Sus scrofa CYTH3 (Cytohesin 3) [A0A287AAE8]

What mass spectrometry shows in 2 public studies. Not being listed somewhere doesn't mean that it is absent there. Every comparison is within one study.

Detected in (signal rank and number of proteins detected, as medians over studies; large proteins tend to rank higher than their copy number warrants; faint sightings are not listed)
• caudate nucleus  #2700 of 5100 (1 study)
• cerebral cortex  #2700 of 4600 (1 study)
• pituitary gland  #4000 of 6400 (1 study)